## At5g16400 (Thioredoxin F2, chloroplastic), Arabidopsis thaliana

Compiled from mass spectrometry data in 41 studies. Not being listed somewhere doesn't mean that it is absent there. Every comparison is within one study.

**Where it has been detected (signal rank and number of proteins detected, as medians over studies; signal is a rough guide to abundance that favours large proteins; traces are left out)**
- dry seed; no. 600 of 2800 (1 study)
- leaf; no. 1000 of 2900 (8 studies, middle half 690 to 1100)
- rosette; no. 1100 of 3100 (4 studies, 430 to 1700)
- seedling; no. 1400 of 4300 (15 studies, middle half 1200 to 1900)
- seed; no. 1900 of 7800 (1 study)
- cultured cells; no. 1700 of 4700 (2 studies, 920 to 2600)
- whole plant; no. 1800 of 4800 (4 studies, 870 to 2200)
- seedling (Arabidopsis thaliana with Actinacidiphila cocklensis); no. 1400 of 2400 (1 study)
- seedling (Arabidopsis thaliana with Actinacidiphila bryophytorum); no. 1500 of 2400 (1 study)
- shoot; no. 2100 of 4100 (4 studies, 1500 to 2700)

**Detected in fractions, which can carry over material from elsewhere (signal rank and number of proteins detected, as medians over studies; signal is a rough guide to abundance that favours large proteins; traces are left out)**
- leaf apoplast, apoplastic fluid; no. 530 of 1800 (1 study)
- leaf apoplast, apoplastic fluid (Arabidopsis thaliana with Albugo laibachii); no. 570 of 2000 (1 study)

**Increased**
- whole seedlings of Arabidopsis thaliana Col-0 grown 3 days in the dark | 24 h white light vs 0 h (etiolated) | 2x (n=3)
- whole seedlings of Arabidopsis thaliana Col-0 grown 3 days in the dark | 48 h white light vs 0 h (etiolated) | 2.6x (n=3)
- whole seedlings of Arabidopsis thaliana Col-0 grown 3 days in the dark | 72 h white light vs 0 h (etiolated) | 2.9x (n=3)
- whole seedlings of Arabidopsis thaliana Col-0 grown 3 days in the dark | 96 h white light vs 0 h (etiolated) | 3.7x (n=3)
- Arabidopsis thaliana cell suspension cultures | light-grown vs dark-grown | 2.1x (n=4)

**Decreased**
- apoplastic cell wall-associated proteins extracted with CaCl2 from rosettes of Arabidopsis thaliana accession Col-0 | cold acclimation vs non-acclimated | 2x (n=4)
- seedlings of Arabidopsis thaliana Col-0 | gun1-101 clpc1 double mutant (20 days) vs wild type (11 days) | 1.6x (n=3)
- seedlings of Arabidopsis thaliana Col-0 | 150 mM NaCl for 2 days vs untreated, in Col-0 | 2.1x (n=3)
- rof1 rof2 double mutant Arabidopsis thaliana seedlings vs wild-type Arabidopsis thaliana seedlings | rof1 rof2 double mutant vs wild type, both at 22 °C | 1.7x (n=3)
- 6-day-old Arabidopsis thaliana Col-0 seedlings | lincomycin vs untreated, in Col-0 | 5.9x (n=3)
- 6-day-old Arabidopsis thaliana gun1-102 mutant seedlings | lincomycin vs untreated, in gun1-102 mutant | 5.2x (n=3)
- shoots of 14-day-old Arabidopsis thaliana seedlings grown on MS Gelzan plates | proUBQ10::sfGFP-MfnG (OMY-producing) vs wild type | 1.5x (n=3)
- Arabidopsis thaliana plants | carbon starvation vs control with carbon, in atg5 knockout | 1.8x (n=4)
- Arabidopsis thaliana plants | nitrogen starvation vs control with nitrogen, in atg5 knockout | 1.8x (n=4)
- Arabidopsis thaliana plants | carbon starvation vs control with carbon, in atg7 knockout | 1.5x (n=4)
- Arabidopsis thaliana plants | nitrogen starvation vs control with nitrogen, in atg7 knockout | 2.1x (n=4); this study has 2 more such comparisons